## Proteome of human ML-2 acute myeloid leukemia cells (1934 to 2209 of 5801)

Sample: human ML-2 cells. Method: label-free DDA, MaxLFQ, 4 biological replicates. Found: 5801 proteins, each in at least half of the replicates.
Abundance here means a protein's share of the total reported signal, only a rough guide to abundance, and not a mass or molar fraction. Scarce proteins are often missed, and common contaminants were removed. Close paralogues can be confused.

(E3-independent) E2 ubiquitin-conjugating enzyme (UBE2O) [Q9C0C9]: 74 ppm; Transmembrane emp24 domain-containing protein 7 (TMED7/TICAM2) [Q9Y3B3]: 74 ppm; Syntaxin-7 (STX7) [O15400]: 74 ppm; Serine/threonine-protein phosphatase 6 catalytic subunit (PPP6C) [O00743]: 74 ppm; Serine/threonine-protein phosphatase 2A 65 kDa regulatory subunit A beta isoform (PPP2R1B) [P30154]: 74 ppm; GEM-interacting protein (GMIP) [Q9P107]: 74 ppm; Ras suppressor protein 1 (RSU1) [Q15404]: 74 ppm; Kinetochore-associated protein 1 (KNTC1) [P50748]: 74 ppm; Serine/threonine-protein phosphatase 6 regulatory ankyrin repeat subunit B (ANKRD44) [Q8N8A2]: 74 ppm; Transcriptional repressor CTCF (CTCF) [P49711]: 74 ppm; Gamma-tubulin complex component 2 (TUBGCP2) [Q9BSJ2]: 74 ppm; Phosphatidylinositol 3,4,5-trisphosphate-dependent Rac exchanger 1 protein (PREX1) [Q8TCU6]: 74 ppm; Coiled-coil domain-containing protein 124 (CCDC124) [Q96CT7]: 74 ppm; Telomeric repeat-binding factor 2-interacting protein 1 (TERF2IP) [Q9NYB0]: 74 ppm; Interferon-stimulated 20 kDa exonuclease-like 2 (ISG20L2) [Q9H9L3]: 73 ppm; Casein kinase II subunit beta (CSNK2B) [P67870]: 73 ppm; Phosphatidylinositol 4-kinase alpha (PI4KA) [P42356]: 73 ppm; Nicotinamide phosphoribosyltransferase (NAMPT) [P43490]: 73 ppm; Pre-rRNA-processing protein TSR1 homolog (TSR1) [Q2NL82]: 73 ppm.
2-oxoisovalerate dehydrogenase subunit alpha, mitochondrial (BCKDHA) [P12694]: 73 ppm; Cold-inducible RNA-binding protein (CIRBP) [Q14011]: 73 ppm; Myosin-14 (MYH14) [Q7Z406]: 73 ppm; Ribonuclease T2 (RNASET2) [O00584]: 73 ppm; Gem-associated protein 4 (GEMIN4) [P57678]: 73 ppm; NADH-ubiquinone oxidoreductase 75 kDa subunit, mitochondrial (NDUFS1) [P28331]: 73 ppm; Signal transducer and activator of transcription 5A (STAT5A) [P42229]: 73 ppm; Pre-mRNA-splicing factor CWC22 homolog (CWC22) [Q9HCG8]: 73 ppm; Probable ATP-dependent RNA helicase DDX20 (DDX20) [Q9UHI6]: 73 ppm; Elongation factor-like GTPase 1 (EFL1) [Q7Z2Z2]: 73 ppm; Malignant T-cell-amplified sequence 1 (MCTS1) [Q9ULC4]: 73 ppm; Pre-mRNA-splicing factor ATP-dependent RNA helicase PRP16 (DHX38) [Q92620]: 73 ppm; Acetoacetyl-CoA synthetase (AACS) [Q86V21]: 73 ppm; V-type proton ATPase subunit H (ATP6V1H) [Q9UI12]: 73 ppm; Nuclear RNA export factor 1 (NXF1) [Q9UBU9]: 73 ppm; Replication protein A 14 kDa subunit (RPA3) [P35244]: 73 ppm; Mitochondrial import receptor subunit TOM22 homolog (TOMM22) [Q9NS69]: 73 ppm; Ras GTPase-activating protein 3 (RASA3) [Q14644]: 73 ppm; COP9 signalosome complex subunit 5 (COPS5) [Q92905]: 73 ppm.
Inhibitor of nuclear factor kappa-B kinase subunit beta (IKBKB) [O14920]: 73 ppm; Calponin-2 (CNN2) [Q99439]: 72 ppm; Interferon-induced protein with tetratricopeptide repeats 5 (IFIT5) [Q13325]: 72 ppm; Amidophosphoribosyltransferase (PPAT) [Q06203]: 72 ppm; Oxidized purine nucleoside triphosphate hydrolase (NUDT1) [P36639]: 72 ppm; ADP-ribosylation factor-binding protein GGA2 (GGA2) [Q9UJY4]: 72 ppm; RNA-binding protein NOB1 (NOB1) [Q9ULX3]: 72 ppm; Acyl carrier protein, mitochondrial (NDUFAB1) [O14561]: 72 ppm; Nucleolar and spindle-associated protein 1 (NUSAP1) [Q9BXS6]: 72 ppm; Beta-galactosidase (GLB1) [P16278]: 72 ppm; Epidermal growth factor receptor substrate 15-like 1 (EPS15L1) [Q9UBC2]: 72 ppm; RNA polymerase II subunit A C-terminal domain phosphatase (CTDP1) [Q9Y5B0]: 72 ppm; Nucleoporin NUP35 (NUP35) [Q8NFH5]: 72 ppm; AP2-associated protein kinase 1 (AAK1) [Q2M2I8]: 72 ppm; Testis-expressed protein 10 (TEX10) [Q9NXF1]: 71 ppm; HLA class I histocompatibility antigen, C alpha chain (HLA-C) [P10321]: 71 ppm; Equilibrative nucleoside transporter 1 (SLC29A1) [Q99808]: 71 ppm; Small ribosomal subunit protein uS2m (MRPS2) [Q9Y399]: 71 ppm; Spermine synthase (SMS) [P52788]: 71 ppm.
Leukocyte-associated immunoglobulin-like receptor 1 (LAIR1) [Q6GTX8]: 71 ppm; THUMP domain-containing protein 1 (THUMPD1) [Q9NXG2]: 71 ppm; Nuclear inhibitor of protein phosphatase 1 (PPP1R8) [Q12972]: 71 ppm; Sorting nexin-27 (SNX27) [Q96L92]: 71 ppm; Polyadenylate-binding protein 4 (PABPC4) [Q13310]: 71 ppm; Serine/threonine-protein phosphatase 2A activator (PTPA) [Q15257]: 71 ppm; Importin-8 (IPO8) [O15397]: 71 ppm; 2-hydroxyacyl-CoA lyase 2 (ILVBL) [A1L0T0]: 71 ppm; Condensin-2 complex subunit D3 (NCAPD3) [P42695]: 71 ppm; Probable ATP-dependent RNA helicase DDX41 (DDX41) [Q9UJV9]: 71 ppm; Pre-mRNA-splicing factor SPF27 (BCAS2) [O75934]: 71 ppm; Kinesin-like protein KIF15 (KIF15) [Q9NS87]: 71 ppm; Ribosome biogenesis protein BMS1 homolog (BMS1) [Q14692]: 71 ppm; Cyclin-T1 (CCNT1) [O60563]: 71 ppm; GA-binding protein alpha chain (GABPA) [Q06546]: 71 ppm; GTP-binding protein Rheb (RHEB) [Q15382]: 71 ppm; Zinc finger protein ZPR1 (ZPR1) [O75312]: 70 ppm; ATP-dependent DNA helicase Q5 (RECQL5) [O94762]: 70 ppm; DNA-directed RNA polymerases I and III subunit RPAC1 (POLR1C) [O15160]: 70 ppm.
Holocytochrome c-type synthase (HCCS) [P53701]: 70 ppm; DNA damage-binding protein 2 (DDB2) [Q92466]: 70 ppm; Probable cysteine--tRNA ligase, mitochondrial (CARS2) [Q9HA77]: 70 ppm; Polymerase delta-interacting protein 2 (POLDIP2) [Q9Y2S7]: 70 ppm; AT-rich interactive domain-containing protein 1A (ARID1A) [O14497]: 70 ppm; WD repeat-containing protein 5 (WDR5) [P61964]: 70 ppm; E3 ubiquitin-protein ligase HERC2 (HERC2) [O95714]: 70 ppm; Chromatin target of PRMT1 protein (CHTOP) [Q9Y3Y2]: 70 ppm; Glutaryl-CoA dehydrogenase, mitochondrial (GCDH) [Q92947]: 70 ppm; Pachytene checkpoint protein 2 homolog (TRIP13) [Q15645]: 69 ppm; Succinyl-CoA:3-ketoacid coenzyme A transferase 1, mitochondrial (OXCT1) [P55809]: 69 ppm; DNA-binding protein Ikaros (IKZF1) [Q13422]: 69 ppm; Ras-related protein Rab-5B (RAB5B) [P61020]: 69 ppm; Peptidyl-prolyl cis-trans isomerase G (PPIG) [Q13427]: 69 ppm; Heat shock 70 kDa protein 14 (HSPA14) [Q0VDF9]: 69 ppm; DDRGK domain-containing protein 1 (DDRGK1) [Q96HY6]: 69 ppm; E3 ubiquitin-protein ligase RBBP6 (RBBP6) [Q7Z6E9]: 69 ppm; Signal peptidase complex subunit 3 (SPCS3) [P61009]: 69 ppm; Syntaxin-4 (STX4) [Q12846]: 69 ppm.
Protein transport protein Sec61 subunit beta (SEC61B) [P60468]: 69 ppm; Leupaxin (LPXN) [O60711]: 69 ppm; Heme oxygenase 2 (HMOX2) [P30519]: 69 ppm; Nitric oxide synthase-interacting protein (NOSIP) [Q9Y314]: 69 ppm; Mortality factor 4-like protein 1 (MORF4L1) [Q9UBU8]: 68 ppm; E3 ubiquitin-protein ligase RNF114 (RNF114) [Q9Y508]: 68 ppm; Cyclin-dependent kinase 4 (CDK4) [P11802]: 68 ppm; Palmitoyl-protein thioesterase 1 (PPT1) [P50897]: 68 ppm; Translation initiation factor eIF2B subunit gamma (EIF2B3) [Q9NR50]: 68 ppm; Opioid growth factor receptor (OGFR) [Q9NZT2]: 68 ppm; Translation initiation factor eIF2B subunit beta (EIF2B2) [P49770]: 68 ppm; Desmocollin-2 (DSC2) [Q02487]: 68 ppm, found in 3 of 4; Zinc finger CCHC domain-containing protein 8 (ZCCHC8) [Q6NZY4]: 68 ppm; Medium-chain acyl-CoA ligase ACSF2, mitochondrial (ACSF2) [Q96CM8]: 68 ppm; NAD(P)H dehydrogenase [quinone] 1 (NQO1) [P15559]: 68 ppm; Mannose-6-phosphate isomerase (MPI) [P34949]: 68 ppm; Lymphocyte cytosolic protein 2 (LCP2) [Q13094]: 68 ppm; Lipid droplet-regulating VLDL assembly factor AUP1 (AUP1) [Q9Y679]: 67 ppm; Heme-binding protein 1 (HEBP1) [Q9NRV9]: 67 ppm.
Vacuolar protein sorting-associated protein 4A (VPS4A) [Q9UN37]: 67 ppm; Vacuolar-sorting protein SNF8 (SNF8) [Q96H20]: 67 ppm; Interferon regulatory factor 2-binding protein 1 (IRF2BP1) [Q8IU81]: 67 ppm; Gamma-glutamylcyclotransferase (GGCT) [O75223]: 67 ppm; Atlastin-2 (ATL2) [Q8NHH9]: 67 ppm; MORC family CW-type zinc finger protein 3 (MORC3) [Q14149]: 67 ppm; PALM2-AKAP2 fusion protein (PALM2AKAP2) [Q9Y2D5]: 67 ppm; Endoribonuclease Dicer (DICER1) [Q9UPY3]: 67 ppm; Methylosome subunit pICln (CLNS1A) [P54105]: 67 ppm; DNA-directed RNA polymerase I subunit RPA2 (POLR1B) [Q9H9Y6]: 67 ppm; Golgi-associated PDZ and coiled-coil motif-containing protein (GOPC) [Q9HD26]: 67 ppm; Phosphoribosyl pyrophosphate synthase-associated protein 2 (PRPSAP2) [O60256]: 67 ppm; Ubiquitin-conjugating enzyme E2 C (UBE2C) [O00762]: 67 ppm; FMR1-interacting protein NUFIP2 (NUFIP2) [Q7Z417]: 67 ppm; RNA-binding protein with serine-rich domain 1 (RNPS1) [Q15287]: 67 ppm; Alpha-N-acetylgalactosaminidase (NAGA) [P17050]: 67 ppm; Inositol monophosphatase 1 (IMPA1) [P29218]: 66 ppm; Regulator of MON1-CCZ1 complex (RMC1) [Q96DM3]: 66 ppm; PRA1 family protein 3 (ARL6IP5) [O75915]: 66 ppm.
GPI-anchor transamidase component PIGT (PIGT) [Q969N2]: 66 ppm; Unconventional myosin-IXb (MYO9B) [Q13459]: 66 ppm; Dolichyl-diphosphooligosaccharide--protein glycosyltransferase subunit DAD1 (DAD1) [P61803]: 66 ppm; Thioredoxin-related transmembrane protein 2 (TMX2) [Q9Y320]: 66 ppm; Major vault protein (MVP) [Q14764]: 66 ppm; Nuclear receptor corepressor 1 (NCOR1) [O75376]: 66 ppm; Torsin-4A (TOR4A) [Q9NXH8]: 66 ppm; SURP and G-patch domain-containing protein 2 (SUGP2) [Q8IX01]: 66 ppm; Guanine nucleotide-binding protein subunit alpha-13 (GNA13) [Q14344]: 66 ppm; Ankyrin repeat and KH domain-containing protein 1 (ANKHD1) [Q8IWZ3]: 66 ppm; Density-regulated protein (DENR) [O43583]: 66 ppm; RecQ-like DNA helicase BLM (BLM) [P54132]: 66 ppm; Ferritin light chain (FTL) [P02792]: 66 ppm; Major facilitator superfamily domain-containing protein 10 (MFSD10) [Q14728]: 66 ppm; Cytochrome b-c1 complex subunit 9 (UQCR10) [Q9UDW1]: 66 ppm; Haloacid dehalogenase-like hydrolase domain-containing protein 2 (HDHD2) [Q9H0R4]: 66 ppm; Dolichyl-phosphate beta-glucosyltransferase (ALG5) [Q9Y673]: 66 ppm; Kinetochore protein Spc24 (SPC24) [Q8NBT2]: 66 ppm; Signal-induced proliferation-associated protein 1 (SIPA1) [Q96FS4]: 66 ppm.
Syntaxin-binding protein 3 (STXBP3) [O00186]: 66 ppm; Chromodomain-helicase-DNA-binding protein 2 (CHD2) [O14647]: 66 ppm; Schlafen family member 11 (SLFN11) [Q7Z7L1]: 66 ppm; Nucleoporin p58/p45 (NUP58) [Q9BVL2]: 66 ppm; Glutamyl-tRNA(Gln) amidotransferase subunit C, mitochondrial (H0YIV9): 66 ppm; Ubiquitin-fold modifier 1 (UFM1) [P61960]: 65 ppm; Pyridoxine-5'-phosphate oxidase (PNPO) [Q9NVS9]: 65 ppm; Trafficking protein particle complex subunit 3 (TRAPPC3) [O43617]: 65 ppm; Sepiapterin reductase (SPR) [P35270]: 65 ppm; Disco-interacting protein 2 homolog B (DIP2B) [Q9P265]: 65 ppm; Very-long-chain (3R)-3-hydroxyacyl-CoA dehydratase 3 (HACD3) [Q9P035]: 65 ppm; Focadhesin (FOCAD) [Q5VW36]: 65 ppm; DNA-directed RNA polymerase II subunit RPB3 (POLR2C) [P19387]: 65 ppm; COP9 signalosome complex subunit 7b (COPS7B) [Q9H9Q2]: 65 ppm; Serine/threonine-protein kinase WNK1 (WNK1) [Q9H4A3]: 65 ppm; Man(5)GlcNAc(2)-PP-dolichol translocation protein RFT1 (RFT1) [Q96AA3]: 65 ppm; Transmembrane emp24 domain-containing protein 5 (TMED5) [Q9Y3A6]: 65 ppm; Acyl-coenzyme A thioesterase 2, mitochondrial (ACOT2) [P49753]: 65 ppm; U6 snRNA-associated Sm-like protein LSm6 (LSM6) [P62312]: 64 ppm.
Serine/threonine-protein phosphatase 2A 56 kDa regulatory subunit delta isoform (PPP2R5D) [Q14738]: 64 ppm; Protein LSM14 homolog A (LSM14A) [Q8ND56]: 64 ppm; Poly(A) polymerase alpha (PAPOLA) [P51003]: 64 ppm; CWF19-like protein 1 (CWF19L1) [Q69YN2]: 64 ppm; Transcription termination factor 2 (TTF2) [Q9UNY4]: 64 ppm; Serine/threonine-protein phosphatase PP1-gamma catalytic subunit (PPP1CC) [P36873]: 64 ppm; Small ribosomal subunit protein mS23 (MRPS23) [Q9Y3D9]: 64 ppm; Cystatin-C (CST3) [P01034]: 64 ppm; Protein kinase C alpha type (PRKCA) [P17252]: 64 ppm; Interferon-inducible double-stranded RNA-dependent protein kinase activator A (PRKRA) [O75569]: 64 ppm; Mitochondrial inner membrane m-AAA protease component paraplegin (SPG7) [Q9UQ90]: 64 ppm; GPI-anchor transamidase component PIGS (PIGS) [Q96S52]: 64 ppm; Integrator complex subunit 13 (INTS13) [Q9NVM9]: 64 ppm; General transcription factor 3C polypeptide 5 (GTF3C5) [Q9Y5Q8]: 64 ppm; MAP7 domain-containing protein 1 (MAP7D1) [Q3KQU3]: 64 ppm; Chromodomain-helicase-DNA-binding protein 1-like (CHD1L) [Q86WJ1]: 64 ppm; Synaptosomal-associated protein 23 (SNAP23) [O00161]: 64 ppm; Phosphoinositide 3-kinase regulatory subunit 4 (PIK3R4) [Q99570]: 64 ppm; Translocon-associated protein subunit gamma (SSR3) [Q9UNL2]: 64 ppm.
Arfaptin-1 (ARFIP1) [P53367]: 63 ppm; Ribosomal RNA small subunit methyltransferase NEP1 (EMG1) [Q92979]: 63 ppm; Ubiquitin-protein ligase E3A (UBE3A) [Q05086]: 63 ppm; Nucleoporin SEH1 (SEH1L) [Q96EE3]: 63 ppm; Microtubule-associated protein RP/EB family member 2 (MAPRE2) [Q15555]: 63 ppm; Protein CIP2A (CIP2A) [Q8TCG1]: 63 ppm; Anaphase-promoting complex subunit 7 (ANAPC7) [Q9UJX3]: 63 ppm; Lys-63-specific deubiquitinase BRCC36 (BRCC3) [P46736]: 63 ppm; AP-3 complex subunit mu-1 (AP3M1) [Q9Y2T2]: 63 ppm; 5'-AMP-activated protein kinase catalytic subunit alpha-1 (PRKAA1) [Q13131]: 63 ppm; Transmembrane 9 superfamily member (E9PSI1): 63 ppm; m7GpppX diphosphatase (DCPS) [Q96C86]: 63 ppm; Regulation of nuclear pre-mRNA domain-containing protein 1B (RPRD1B) [Q9NQG5]: 63 ppm; Tyrosine-protein kinase HCK (HCK) [P08631]: 63 ppm; Hepatocyte growth factor-regulated tyrosine kinase substrate (HGS) [O14964]: 63 ppm; Protein FRG1 (FRG1) [Q14331]: 63 ppm; Chaperone Ric-8A (RIC8A) [Q9NPQ8]: 63 ppm; U6 snRNA-associated Sm-like protein LSm7 (LSM7) [Q9UK45]: 63 ppm; GTP-binding protein 1 (GTPBP1) [O00178]: 63 ppm.
Dipeptidyl peptidase 9 (DPP9) [Q86TI2]: 63 ppm; ATP-dependent RNA helicase DHX8 (DHX8) [Q14562]: 63 ppm; Vacuolar protein-sorting-associated protein 36 (VPS36) [Q86VN1]: 63 ppm; Kinesin-like protein KIF22 (KIF22) [Q14807]: 63 ppm; Echinoderm microtubule-associated protein-like 4 (EML4) [Q9HC35]: 62 ppm; Msx2-interacting protein (SPEN) [Q96T58]: 62 ppm; KRR1 small subunit processome component homolog (KRR1) [Q13601]: 62 ppm; Alpha-synuclein (SNCA) [P37840]: 62 ppm; UV excision repair protein RAD23 homolog A (RAD23A) [P54725]: 62 ppm; C-terminal-binding protein 2 (CTBP2) [P56545]: 62 ppm; Endoplasmic reticulum metallopeptidase 1 (ERMP1) [Q7Z2K6]: 62 ppm; Death-inducer obliterator 1 (DIDO1) [Q9BTC0]: 62 ppm; ADP-ribosylation factor 6 (ARF6) [P62330]: 62 ppm; Inositol hexakisphosphate and diphosphoinositol-pentakisphosphate kinase 2 (PPIP5K2) [O43314]: 62 ppm; DNA polymerase alpha catalytic subunit (POLA1) [P09884]: 62 ppm; PH-interacting protein (PHIP) [Q8WWQ0]: 62 ppm; Polypeptide N-acetylgalactosaminyltransferase 1 (GALNT1) [Q10472]: 62 ppm; NF-kappa-B essential modulator (IKBKG) [Q9Y6K9]: 62 ppm; Mast cell-expressed membrane protein 1 (MCEMP1) [Q8IX19]: 62 ppm.
Ubiquilin-4 (UBQLN4) [Q9NRR5]: 62 ppm; Queuosine 5'-phosphate N-glycosylase/hydrolase (QNG1) [Q5T6V5]: 62 ppm; Ras-related protein Rab-32 (RAB32) [Q13637]: 62 ppm; Gamma-soluble NSF attachment protein (NAPG) [Q99747]: 62 ppm; Leucine-rich repeat protein SHOC-2 (SHOC2) [Q9UQ13]: 62 ppm; YTH domain-containing family protein 3 (YTHDF3) [Q7Z739]: 62 ppm; Selenide, water dikinase 1 (SEPHS1) [P49903]: 62 ppm; RNA-binding protein 27 (RBM27) [Q9P2N5]: 62 ppm; Myocyte-specific enhancer factor 2D (MEF2D) [Q14814]: 62 ppm; N(6)-adenosine-methyltransferase catalytic subunit METTL3 (METTL3) [Q86U44]: 62 ppm; Death-associated protein 1 (DAP) [P51397]: 62 ppm; U6 snRNA-associated Sm-like protein LSm4 (LSM4) [Q9Y4Z0]: 62 ppm; Translation machinery-associated protein 7 (TMA7) [Q9Y2S6]: 62 ppm; RNA-binding protein 12B (RBM12B) [Q8IXT5]: 62 ppm; Nucleolar protein 16 (NOP16) [Q9Y3C1]: 62 ppm; Double-stranded RNA-binding protein Staufen homolog 1 (STAU1) [O95793]: 62 ppm; Rac GTPase-activating protein 1 (RACGAP1) [Q9H0H5]: 62 ppm; Peroxisomal membrane protein PEX14 (PEX14) [O75381]: 61 ppm; Kinetochore protein NDC80 homolog (NDC80) [O14777]: 61 ppm.
U3 small nucleolar RNA-interacting protein 2 (RRP9) [O43818]: 61 ppm; V-type proton ATPase subunit d 1 (ATP6V0D1) [P61421]: 61 ppm; STAM-binding protein (STAMBP) [O95630]: 61 ppm; DNA polymerase epsilon catalytic subunit A (POLE) [Q07864]: 61 ppm; Peptidyl-prolyl cis-trans isomerase E (PPIE) [Q9UNP9]: 61 ppm; Transcription initiation factor IIB (GTF2B) [Q00403]: 61 ppm; Chloride intracellular channel protein 4 (CLIC4) [Q9Y696]: 61 ppm; Exocyst complex component 5 (EXOC5) [O00471]: 61 ppm; Neural cell adhesion molecule 1 (NCAM1) [P13591]: 61 ppm; Ubiquitin recognition factor in ER-associated degradation protein 1 (UFD1) [Q92890]: 61 ppm; BRO1 domain-containing protein BROX (BROX) [Q5VW32]: 61 ppm; YTH domain-containing family protein 2 (YTHDF2) [Q9Y5A9]: 61 ppm; E3 ubiquitin-protein ligase HECTD1 (HECTD1) [Q9ULT8]: 61 ppm; U3 small nucleolar ribonucleoprotein protein MPP10 (MPHOSPH10) [O00566]: 61 ppm; General transcription factor IIF subunit 1 (GTF2F1) [P35269]: 61 ppm; Protein phosphatase 1A (PPM1A) [P35813]: 61 ppm; Ubiquitin carboxyl-terminal hydrolase 8 (USP8) [P40818]: 61 ppm; Gephyrin (GPHN) [Q9NQX3]: 61 ppm; Ribosomal biogenesis protein LAS1L (LAS1L) [Q9Y4W2]: 61 ppm.
ARF GTPase-activating protein GIT1 (GIT1) [Q9Y2X7]: 61 ppm; DCC-interacting protein 13-alpha (APPL1) [Q9UKG1]: 61 ppm; Probable ATP-dependent RNA helicase DHX37 (DHX37) [Q8IY37]: 61 ppm; RNA polymerase II-associated factor 1 homolog (PAF1) [Q8N7H5]: 61 ppm; Kanadaptin (SLC4A1AP) [Q9BWU0]: 60 ppm; Ras-related protein Rab-3D (RAB3D) [O95716]: 60 ppm; DENN domain-containing protein 3 (DENND3) [A2RUS2]: 60 ppm; Protein LSM12 (LSM12) [Q3MHD2]: 60 ppm; U3 small nucleolar RNA-associated protein 6 homolog (UTP6) [Q9NYH9]: 60 ppm; Zinc finger E-box-binding homeobox 2 (ZEB2) [O60315]: 60 ppm.